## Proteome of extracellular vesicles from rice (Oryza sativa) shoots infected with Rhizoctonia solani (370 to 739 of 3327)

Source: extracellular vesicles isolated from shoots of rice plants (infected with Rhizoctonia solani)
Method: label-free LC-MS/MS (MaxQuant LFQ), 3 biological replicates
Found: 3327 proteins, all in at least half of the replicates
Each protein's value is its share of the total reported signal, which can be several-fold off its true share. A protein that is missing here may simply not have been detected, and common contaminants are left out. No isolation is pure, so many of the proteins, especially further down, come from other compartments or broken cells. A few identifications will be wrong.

CLPC1 – Chaperone protein ClpC1, chloroplastic | 460 ppm
PETE – Plastocyanin, chloroplastic | 460 ppm
Os03g0800700 – Thioredoxin H2-2 | 460 ppm
Os06g0676700 – alpha-glucosidase | 460 ppm
PHOT2 – Phototropin-2 | 460 ppm
RPL5B – Large ribosomal subunit protein uL18y | 460 ppm
CATA – Catalase isozyme A | 460 ppm
Os05g0509200 – Os05g0509200 protein | 460 ppm
ADK-B – Adenylate kinase 4 | 460 ppm
CPK20 – Calcium-dependent protein kinase 20 | 450 ppm
Os07g0496000 – Os07g0496000 protein | 450 ppm
VLN2 – Villin-2 | 450 ppm
RPS10-2/RPS10-1 – Small ribosomal subunit protein eS10y | 450 ppm
CPK1 – Calcium-dependent protein kinase 1 | 450 ppm
SYP121 – Syntaxin-121 | 440 ppm
Os01g0723200 – 40S ribosomal protein S24 | 440 ppm
LOC_Os10g42110 – non-specific serine/threonine protein kinase | 440 ppm
LOC_Os10g28120 – Chitinase 1, putative, expressed | 440 ppm
Os02g0520800 – Cytochrome b-c1 complex subunit Rieske, mitochondrial | 440 ppm
Os07g0613200 – Os07g0613200 protein | 440 ppm
LOC_Os12g23200 – Photosystem I reaction center subunit XI, chloroplastic | 440 ppm
Os07g0625800 – Os07g0625800 protein | 440 ppm
Os08g0382400 – peptidylprolyl isomerase | 440 ppm
SERK2 – LRR receptor kinase SERK2 | 440 ppm
Os02g0284600 – 60S ribosomal protein L27 | 440 ppm
Os04g0421900 – Exocyst complex component SEC5 | 430 ppm
ACLB-1 – ATP-citrate synthase beta chain protein 1 | 430 ppm
LOC_Os03g16860 – 70 kDa heat shock protein | 430 ppm
Os04g0554800 – Os04g0554800 protein | 430 ppm
dip3 – DIP3 | 430 ppm
Os02g0508000 – Os02g0508000 protein | 430 ppm
Os03g0355600 – Os03g0355600 protein | 430 ppm
LOC_Os03g59220 – Cytochrome b-c1 complex subunit 7 | 430 ppm
Os01g0231700 – Os01g0231700 protein | 420 ppm
RPS7 – Small ribosomal subunit protein eS7 | 420 ppm
Os03g0711400 – Coatomer subunit alpha-1 | 420 ppm
Os02g0122500 – Os02g0122500 protein | 420 ppm
Os12g0640600 – carotenoid 9,10-dioxygenase | 420 ppm
RAN2 – GTP-binding nuclear protein Ran-2 | 420 ppm
Os02g0171100 – Glyceraldehyde-3-phosphate dehydrogenase | 420 ppm
ADF4 – Actin-depolymerizing factor 4 | 420 ppm
TCTP – Translationally-controlled tumor protein homolog | 420 ppm
Os02g0131300 – ATP synthase | 420 ppm
Os06g0728600 – Os06g0728600 protein | 420 ppm
Os07g0188800 – methylmalonate-semialdehyde dehydrogenase (CoA acylating) | 420 ppm
Os04g0644400 – Os04g0644400 protein | 420 ppm
Os05g0157200 – Os05g0157200 protein | 420 ppm
Os06g0696600 – Xyloglucan endotransglucosylase/hydrolase | 420 ppm
Os06g0264800 – Os06g0264800 protein | 410 ppm
Os07g0557700 – Os07g0557700 protein | 410 ppm
Os07g0657200 – Os07g0657200 protein | 410 ppm
Os04g0513000 – Os04g0513000 protein | 410 ppm
Os06g0538000 – T-complex protein 1 subunit gamma | 410 ppm
prx16 – Peroxidase | 400 ppm
ABCG36 – ABC transporter G family member 36 | 400 ppm
Os05g0169000 – Thioredoxin H4-2 | 400 ppm
Os01g0750000 – GTP-binding protein GTP1 | 400 ppm
IRL4 – Plant intracellular Ras-group-related LRR protein 4 | 400 ppm
Os05g0595400 – Nucleoside diphosphate kinase | 400 ppm
Os01g0283100 – Os01g0283100 protein | 400 ppm
Os02g0710900 – Os02g0710900 protein | 400 ppm
LOC_Os03g14530 – 40S ribosomal protein S20, putative, expressed | 390 ppm
Os04g0643100 – Os04g0643100 protein | 390 ppm
LOC_Os03g48180 – Os03g0687000 protein | 390 ppm
RAP – Aspartic proteinase | 390 ppm
HXK5 – Hexokinase-5 | 390 ppm
Os05g0132100 – 4-coumarate--CoA ligase | 390 ppm
prx125 – Peroxidase | 390 ppm
Os06g0113150 – Os06g0113150 protein | 390 ppm
Os01g0505400 – 2-hydroxyacyl-CoA lyase | 380 ppm
LOC_Os03g56300 – NADH-ubiquinone oxidoreductase 23 kDa subunit, mitochondrial, putative, expressed | 380 ppm
LOC_Os12g07220 – Expressed protein | 380 ppm
Os05g0508300 – Os05g0508300 protein | 380 ppm
LOC_Os11g39990 – Patatin | 380 ppm
Os04g0650000 – Oryzain alpha chain | 380 ppm
LOC_Os12g17900 – RING-type E3 ubiquitin transferase | 380 ppm
Os06g0104300 – Os06g0104300 protein | 380 ppm
Os06g0133800 – transketolase | 380 ppm
Os08g0519400 – Os08g0519400 protein | 380 ppm
Os08g0156800 – Os08g0156800 protein | 380 ppm
FOR1 – Polygalacturonase inhibitor 1 | 380 ppm
LOC_Os10g41410 – Nucleoside diphosphate kinase | 380 ppm
Os02g0162200 – Os02g0162200 protein | 380 ppm
Os05g0301700 – Os05g0301700 protein | 380 ppm
CML1 – Calmodulin-like protein 1 | 380 ppm
LOC_Os03g59590 – Mitochondrial Rho GTPase | 380 ppm
LOC_Os03g04240 – glutathione transferase | 370 ppm
LOC_Os03g59020 – CCT-theta | 370 ppm
GF14E – 14-3-3-like protein GF14-E | 370 ppm
LOC_Os11g42500 – Dirigent protein | 370 ppm
TUBB1 – Tubulin beta-1 chain | 370 ppm
Os05g0350500 – ERBB-3 BINDING PROTEIN 1 | 370 ppm
Os02g0257300 – Protein THYLAKOID RHODANESE-LIKE, chloroplastic | 370 ppm
Os11g0148500 – Pyruvate kinase 1, cytosolic | 370 ppm
Os04g0605900 – Os04g0605900 protein | 370 ppm
GBP – GTP-binding protein | 360 ppm
KIN14L – Kinesin-like protein KIN-14L | 360 ppm
PAF1 – Proteasome subunit alpha type-1 | 360 ppm
LOC_Os10g35810 – Os10g0502000 protein | 360 ppm
Os03g0112101 – Os03g0112101 protein | 360 ppm
OST48 – Dolichyl-diphosphooligosaccharide--protein glycosyltransferase 48 kDa subunit | 360 ppm
Os04g0663100 – Os04g0663100 protein | 360 ppm
Os07g0647500 – Os07g0647500 protein | 360 ppm
Os10g0462900 – 60 kDa chaperonin | 360 ppm
GF14D – 14-3-3-like protein GF14-D | 360 ppm
ACLA-3 – ATP-citrate synthase alpha chain protein 3 | 360 ppm
TOC75 – Protein TOC75, chloroplastic | 360 ppm
LOC_Os11g02630 – Expressed protein | 360 ppm
Os03g0281600 – P-type Ca(2+) transporter | 360 ppm
Os01g0534900 – Os01g0534900 protein | 360 ppm
COMT – Flavone 3'-O-methyltransferase 1 | 360 ppm
DHAR1 – Probable glutathione S-transferase DHAR1, cytosolic | 360 ppm
Os09g0533900 – Endoglucanase 24 | 360 ppm
Os04g0394200 – dihydrolipoyllysine-residue succinyltransferase | 360 ppm
Os06g0306600 – Os06g0306600 protein | 360 ppm
Os04g0685600 – Exocyst subunit Exo70 family protein | 350 ppm
AT9 – Acyl transferase 9 | 350 ppm
Os08g0141300 – Os08g0141300 protein | 350 ppm
PAL – Phenylalanine ammonia-lyase | 350 ppm
Os04g0677500 – Pyruvate kinase | 350 ppm
Os07g0145400 – non-specific serine/threonine protein kinase | 350 ppm
LOC_Os03g62180 – Receptor-like serine/threonine-protein kinase | 350 ppm
Os08g0440100 – Os08g0440100 protein | 350 ppm
Os06g0608700 – Fructose-bisphosphate aldolase | 350 ppm
FAAH – Fatty acid amide hydrolase | 350 ppm
GRXC6 – Glutaredoxin-C6 | 350 ppm
LOC_Os11g45050 – NB-ARC domain containing protein, expressed | 350 ppm
Os08g0318500 – Exocyst complex component Sec8 | 340 ppm
LOC_Os03g62010 – Harpin-induced protein 1 containing protein, expressed | 340 ppm
LOC_Os12g44230 – HIPL1 protein, putative, expressed | 340 ppm
Os08g0137400 – Os08g0137400 protein | 340 ppm
CHI – Chalcone--flavanone isomerase | 340 ppm
SODCC1 – Superoxide dismutase [Cu-Zn] 1 | 340 ppm
Os08g0502400 – Os08g0502400 protein | 340 ppm
Os04g0670000 – Reticulon-like protein | 340 ppm
RCA – Ribulose bisphosphate carboxylase/oxygenase activase, chloroplastic | 340 ppm
Os04g0602100 – Thylakoid lumenal 29 kDa protein, chloroplastic | 340 ppm
LOC_Os03g53860 – Glycosyl hydrolase family 3 N terminal domain containing protein, expressed | 340 ppm
Os01g0655800 – Long-chain-fatty-acid--CoA ligase | 340 ppm
LOC_Os03g15900 – Os03g0265700 protein | 340 ppm
SUS7 – Sucrose synthase 7 | 340 ppm
Os04g0338000 – Probable aldo-keto reductase 2 | 340 ppm
orfB – H(+)-transporting two-sector ATPase | 330 ppm
Os05g0477300 – 40S ribosomal protein S26 | 330 ppm
LOC_Os03g43760 – non-specific serine/threonine protein kinase | 330 ppm
Os07g0201100 – Coatomer subunit gamma-2 | 330 ppm
LOC_Os10g39440 – Hexose transporter, putative, expressed | 330 ppm
CGTb – Glycosyltransferase | 330 ppm
Os04g0386600 – Os04g0386600 protein | 330 ppm
Os01g0654500 – Isocitrate dehydrogenase [NADP] | 330 ppm
Os05g0176000 – Os05g0176000 protein | 330 ppm
PDIL5-2 – Protein disulfide isomerase-like 5-2 | 330 ppm
VDAC3 – Mitochondrial outer membrane protein porin 3 | 330 ppm
Os04g0473400 – 60S ribosomal protein L6 | 330 ppm
Os01g0803200 – Cysteine proteinase inhibitor 1 | 330 ppm
Os04g0574200 – Os04g0574200 protein | 330 ppm
TRXM – Thioredoxin M5, chloroplastic | 330 ppm
LOC_Os11g21990 – Expressed protein | 330 ppm
Os05g0209600 – Os05g0209600 protein | 330 ppm
PAE1 – Proteasome subunit alpha type-5 | 330 ppm
Os05g0549000 – Os05g0549000 protein | 330 ppm
Os11g0175900 – Os11g0175900 protein | 330 ppm
Os09g0482200 – Os09g0482200 protein | 330 ppm
Os02g0219800 – Os02g0219800 protein | 320 ppm
Os02g0634900 – Proteasome subunit alpha type | 320 ppm
Os09g0533600 – non-specific serine/threonine protein kinase | 320 ppm
Os10g0492000 – Os10g0492000 protein | 320 ppm
SEC10 – Exocyst complex component 5 | 320 ppm
Os04g0346100 – 40S ribosomal protein S27 | 320 ppm
LTP2-B – Non-specific lipid-transfer protein 2B | 320 ppm
Os04g0452000 – Probable protein phosphatase 2C 41 | 320 ppm
BAS1 – 2-Cys peroxiredoxin BAS1, chloroplastic | 320 ppm
Os06g0731800 – Clathrin light chain 2 | 310 ppm
LOC_Os03g03830 – EF hand family protein, expressed | 310 ppm
LOC_Os11g01300 – Os11g0104050 protein | 310 ppm
Os01g0653800 – Os01g0653800 protein | 310 ppm
Os01g0829800 – Malate dehydrogenase | 310 ppm
Os05g0565000 – 60S ribosomal protein L18a | 310 ppm
Os01g0102700 – Os01g0102700 protein | 310 ppm
LOC_Os12g38140 – Expressed protein | 310 ppm
LOC_Os12g34524 – Peroxidase | 310 ppm
prx41 – Peroxidase | 310 ppm
LOC_Os03g21940 – Ribosomal protein L19 | 310 ppm
MDAR3 – Monodehydroascorbate reductase 3, cytosolic | 310 ppm
Os08g0139200 – NAD(P)H dehydrogenase (quinone) | 300 ppm
Os06g0223800 – Os06g0223800 protein | 300 ppm
Os08g0103500 – Os08g0103500 protein | 300 ppm
Os06g0114000 – Os06g0114000 protein | 300 ppm
MSBP1 – Membrane steroid-binding protein 1 | 300 ppm
Os02g0596500 – Os02g0596500 protein | 300 ppm
LTP110-A – Non-specific lipid-transfer protein 3 | 300 ppm
PL10B – DEAD-box ATP-dependent RNA helicase 52B | 300 ppm
Os05g0103200 – Peptidyl-prolyl cis-trans isomerase | 300 ppm
LOC_Os03g18570 – 40S ribosomal protein S7 | 300 ppm
Os05g0400400 – Complex III subunit 9 | 300 ppm
Os09g0501200 – Os09g0501200 protein | 300 ppm
OEP24 – Outer envelope pore protein 24, chloroplastic | 290 ppm
Os04g0501000 – Os04g0501000 protein | 290 ppm
CYP74A2 – Allene oxide synthase 2 | 290 ppm
Os01g0624000 – Neutral ceramidase | 290 ppm
Os02g0198600 – Os02g0198600 protein | 290 ppm
LOC_Os03g40180 – Ribosomal protein L15 | 290 ppm
LOC_Os03g22880 – Nucleolar protein 56 | 290 ppm
Os08g0120500 – Os08g0120500 protein | 290 ppm
Os01g0839900 – Os01g0839900 protein | 290 ppm
OJ1528D07.7 – Glyceraldehyde-3-phosphate dehydrogenase | 290 ppm
Os04g0131900 – sterol 3beta-glucosyltransferase | 290 ppm
LOC_Os12g29550 – Expressed protein | 290 ppm
Os08g0224500 – glucan endo-1,3-beta-D-glucosidase | 290 ppm
Os04g0398500 – Cytochrome b-c1 complex subunit Rieske, mitochondrial | 290 ppm
Os02g0721700 – Os02g0721700 protein | 290 ppm
Os02g0793700 – Os02g0793700 protein | 290 ppm
P0468H06.14-1 – peptidylprolyl isomerase | 290 ppm
Os03g0429000 – Cysteine proteinase inhibitor 8 | 290 ppm
LOC_Os11g16320 – ER membrane protein complex subunit 10 | 290 ppm
GSTF2 – Probable glutathione S-transferase GSTF2 | 290 ppm
Os06g0714200 – Os06g0714200 protein | 290 ppm
RCS1 – Cysteine synthase | 280 ppm
NAP1;1 – Nucleosome assembly protein 1;1 | 280 ppm
Os06g0196300 – Peroxiredoxin Q, chloroplastic | 280 ppm
Os04g0551200 – Malate dehydrogenase | 280 ppm
Os02g0308400 – Os02g0308400 protein | 280 ppm
Os05g0375400 – Os05g0375400 protein | 280 ppm
Os05g0541900 – Os05g0541900 protein | 280 ppm
Os05g0574400 – Malate dehydrogenase | 280 ppm
Os09g0343200 – Os09g0343200 protein | 280 ppm
APX2 – L-ascorbate peroxidase 2, cytosolic | 280 ppm
ACT1 – Actin-1 | 280 ppm
Os02g0794700 – Leucine aminopeptidase 2, chloroplastic | 280 ppm
LOC_Os03g44560 – Expressed protein | 280 ppm
SERK4 – LRR receptor kinase SERK2 | 280 ppm
RPL10A – Large ribosomal subunit protein uL1 | 280 ppm
Os08g0439100 – Os08g0439100 protein | 270 ppm
Os02g0589400 – Glycosyltransferase | 270 ppm
Os07g0658600 – Os07g0658600 protein | 270 ppm
Os06g0708500 – Peptidyl-prolyl cis-trans isomerase | 270 ppm
LOC_Os11g42550 – Dirigent protein | 270 ppm
Os02g0712700 – Os02g0712700 protein | 270 ppm
LOC_Os10g20630 – Os10g0346600 protein | 270 ppm
Os11g0455800 – Serine hydroxymethyltransferase | 270 ppm
Os06g0646500 – Os06g0646500 protein | 270 ppm
Os03g0776000 – Glucose-6-phosphate isomerase, cytosolic A | 270 ppm
RHD3 – Protein ROOT HAIR DEFECTIVE 3 | 270 ppm
Os02g0167700 – Cullin-associated NEDD8-dissociated protein 1 | 270 ppm
Os02g0686400 – aspartate--tRNA ligase | 270 ppm
Os08g0230200 – Os08g0230200 protein | 270 ppm
CML13 – Probable calcium-binding protein CML13 | 270 ppm
TUBB7 – Tubulin beta-7 chain | 270 ppm
Os08g0511900 – Os08g0511900 protein | 270 ppm
NAP1;2 – Nucleosome assembly protein 1;2 | 270 ppm
Os05g0108800 – Cytochrome b5 | 270 ppm
GME-1 – GDP-mannose 3,5-epimerase 1 | 260 ppm
Os02g0830100 – oligopeptidase A | 260 ppm
Os09g0252100 – Os09g0252100 protein | 260 ppm
PDIL2-3 – Protein disulfide isomerase-like 2-3 | 260 ppm
HCF136 – Photosystem II stability/assembly factor HCF136, chloroplastic | 260 ppm
Cht5 – Chitinase 5 | 260 ppm
Os05g0445500 – Os05g0445500 protein | 260 ppm
Os08g0116500 – Os08g0116500 protein | 260 ppm
LOC_Os03g21540 – non-specific serine/threonine protein kinase | 260 ppm
LOC_Os03g03600 – Fasciclin-like arabinogalactan protein 8, putative, expressed | 260 ppm
TUBB6 – Tubulin beta-6 chain | 260 ppm
Os02g0729400 – Os02g0729400 protein | 260 ppm
Os01g0124650 – Os01g0124650 protein | 260 ppm
Os08g0525600 – peptidylprolyl isomerase | 260 ppm
Os05g0399100 – Os05g0399100 protein | 250 ppm
BGLU6 – Beta-glucosidase 6 | 250 ppm
Os04g0613600 – Os04g0613600 protein | 250 ppm
RPL39B/RPL39A/RPL39C – Large ribosomal subunit protein eL39y | 250 ppm
MUB3 – Membrane-anchored ubiquitin-fold protein 3 | 250 ppm
PBF1 – Proteasome subunit beta type-1 | 250 ppm
PSBS2 – Photosystem II 22 kDa protein 2, chloroplastic | 250 ppm
Os10g0397400 – Os10g0397400 protein | 250 ppm
CERK1 – Chitin elicitor receptor kinase 1 | 250 ppm
LOC_Os12g05430 – 60S ribosomal protein L26-1, putative, expressed | 250 ppm
PAP2 – Probable plastid-lipid-associated protein 2, chloroplastic | 250 ppm
Os04g0350100 – Cysteine proteinase inhibitor 10 | 250 ppm
ROMT-15 – Tricin synthase 1 | 250 ppm
OSJNBa0032E21.12 – Large ribosomal subunit protein uL6c | 250 ppm
Os04g0103200 – Eukaryotic translation initiation factor 3 subunit M | 240 ppm
LTP – Non-specific lipid-transfer protein 1 | 240 ppm
Os02g0793100 – Os02g0793100 protein | 240 ppm
LOC_Os03g21720 – Os03g0335300 protein | 240 ppm
Os09g0115400 – Polyadenylate-binding protein | 240 ppm
PDC2 – Pyruvate decarboxylase 2 | 240 ppm
Os07g0229900 – 40S ribosomal protein S12 | 240 ppm
LOC_Os03g59300 – Expressed protein | 240 ppm
Os05g0508500 – Phloem sap 13 kDa protein 1 | 240 ppm
LOC_Os03g58430 – 40S ribosomal protein S15, putative, expressed | 240 ppm
GAPC3 – Glyceraldehyde-3-phosphate dehydrogenase 3, cytosolic | 240 ppm
Os01g0889900 – Receptor-like serine/threonine-protein kinase | 240 ppm
Os05g0590000 – Os05g0590000 protein | 240 ppm
Os04g0485300 – Glucose-6-phosphate 1-dehydrogenase | 240 ppm
Os02g0792800 – Os02g0792800 protein | 240 ppm
LOC_Os03g17180 – ABC transporter family protein, putative, expressed | 240 ppm
LOC_Os03g21370 – Expressed protein | 230 ppm
PPT1 – Phosphoenolpyruvate/phosphate translocator 1, chloroplastic | 230 ppm
Aldh2b – Aldehyde dehydrogenase ALDH2b | 230 ppm
LOC_Os03g55150 – Eukaryotic translation initiation factor 5A | 230 ppm
Os07g0575100 – Os07g0575100 protein | 230 ppm
LOC_Os10g22520 – Cellulase containing protein, expressed | 230 ppm
CPK13 – Calcium-dependent protein kinase 13 | 230 ppm
prx45 – Peroxidase | 230 ppm
Fer2 – Ferritin | 230 ppm
Os01g0531500 – Os01g0531500 protein | 230 ppm
Os06g0254700 – Os06g0254700 protein | 230 ppm
LOC_Os12g37650 – Expressed protein | 230 ppm
Os01g0784800 – NAD(P)H dehydrogenase (quinone) | 230 ppm
Os06g0247800 – dynamin GTPase | 230 ppm
Os06g0111400 – Os06g0111400 protein | 230 ppm
Os05g0116000 – Os05g0116000 protein | 230 ppm
TUBB8 – Tubulin beta-8 chain | 230 ppm
Os08g0206900 – Os08g0206900 protein | 230 ppm
Os01g0700000 – Os01g0700000 protein | 230 ppm
LOC_Os11g38260 – Harpin binding protein 1, putative, expressed | 230 ppm
NSF – Vesicle-fusing ATPase | 230 ppm
RPT1B/RPT1A – 26S proteasome regulatory subunit 7B | 230 ppm
Os02g0218200 – Aminopeptidase M1-A | 230 ppm
Os09g0446800 – Formate--tetrahydrofolate ligase | 230 ppm
LOC_Os12g17310 – Myosin heavy chain, putative, expressed | 230 ppm
Os11g0275500 – Os11g0275500 protein | 230 ppm
Os05g0529400 – Os05g0529400 protein | 220 ppm
Os05g0501300 – NAD(P)H dehydrogenase (quinone) | 220 ppm
Os09g0279400 – Os09g0279400 protein | 220 ppm
Os02g0521300 – Os02g0521300 protein | 220 ppm
RPS21 – Small ribosomal subunit protein eS21 | 220 ppm
Os02g0220500 – Elongation factor 1-gamma 2 | 220 ppm
Os07g0642200 – Os07g0642200 protein | 220 ppm
Os01g0600000 – Os01g0600000 protein | 220 ppm
Os06g0220000 – Os06g0220000 protein | 220 ppm
LOC_Os03g16800 – Clathrin assembly protein, putative, expressed | 220 ppm
Os01g0822900 – Non-specific lipid-transfer protein | 210 ppm
Os02g0448400 – Os02g0448400 protein | 210 ppm
NCL1 – Sodium/calcium exchanger NCL1 | 210 ppm
PAG1 – Proteasome subunit alpha type-3 | 210 ppm
ILL1 – IAA-amino acid hydrolase ILR1-like 1 | 210 ppm
RPN2 – Dolichyl-diphosphooligosaccharide--protein glycosyltransferase subunit 2 | 210 ppm
Os02g0332200 – T-complex protein 1 subunit delta | 210 ppm
Os01g0748600 – Os01g0748600 protein | 210 ppm
LOC_Os03g45390 – glucan endo-1,3-beta-D-glucosidase | 210 ppm
LOC_Os03g12140 – glucan endo-1,3-beta-D-glucosidase | 210 ppm
Os05g0557000/Os01g0679700 – Large ribosomal subunit protein eL43y | 210 ppm
LOC_Os03g14690 – V-type proton ATPase subunit a | 210 ppm
Os01g0128400 – Os01g0128400 protein | 210 ppm
UXS-3 – UDP-glucuronate decarboxylase | 210 ppm
ACC2 – Acetyl-CoA carboxylase 2 | 210 ppm
Os02g0146700 – 26S proteasome non-ATPase regulatory subunit 2 homolog | 200 ppm
Os08g0459700 – Germin-like protein 8-13 | 200 ppm
Os05g0230600 – ER membrane protein complex subunit 1 | 200 ppm
Os06g0687700 – CCT-eta | 200 ppm
Os01g0120800 – Eukaryotic translation initiation factor 3 large subunit | 200 ppm
Os04g0528300 – Os04g0528300 protein | 200 ppm
BSK1-2 – Serine/threonine-protein kinase BSK1-2 | 200 ppm
CBL1 – Calcineurin B-like protein 1 | 200 ppm
Os05g0350600 – Os05g0350600 protein | 200 ppm
Os04g0551800 – T-complex protein 1 subunit alpha | 200 ppm
Os07g0539400 – Os07g0539400 protein | 200 ppm
Os01g0866300 – Os01g0866300 protein | 200 ppm
Os01g0587000 – Probable V-type proton ATPase subunit d | 200 ppm
Os02g0325100 – 26S proteasome regulatory subunit 6B homolog | 200 ppm
OsRPN11 – 26S proteasome regulatory particle non-ATPase subunit11 | 200 ppm
Os05g0344400 – CASP-like protein 4B4 | 200 ppm
CSP2 – Cold shock domain protein 2 | 200 ppm
Os12g0615400 – 2-methyl-6-phytyl-1,4-hydroquinone methyltransferase 2, chloroplastic | 200 ppm
Os08g0347500 – Os08g0347500 protein | 200 ppm
Os02g0637000 – Putative ripening-related protein 2 | 200 ppm
Os01g0915800 – peptidylprolyl isomerase | 200 ppm
Os11g0189600 – Parkeol synthase | 200 ppm
SC34 – Large ribosomal subunit protein uL16z | 200 ppm
KOB1 – Probable voltage-gated potassium channel subunit beta | 200 ppm